== Xenopus tropicalis hspa9, Stress-70 protein, mitochondrial ==

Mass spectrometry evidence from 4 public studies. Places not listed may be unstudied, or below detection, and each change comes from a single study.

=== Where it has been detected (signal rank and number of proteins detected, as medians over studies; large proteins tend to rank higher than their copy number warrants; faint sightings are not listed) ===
embryo	#75 of 1900 (1 study)
toe tip	#220 of 2300 (1 study)
toe tip with claw	#270 of 2100 (1 study)
back skin	#380 of 2100 (1 study)

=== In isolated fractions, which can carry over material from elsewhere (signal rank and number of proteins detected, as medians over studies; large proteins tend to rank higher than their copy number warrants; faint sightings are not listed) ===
skin, stratum corneum	#290 of 1200 (1 study)

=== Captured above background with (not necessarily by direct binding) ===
HA-E2f1 pull-down vs control pull-down [anti-HA immunoprecipitates from stage 8 Xenopus tropicalis embryos]: 2.8x (n=2)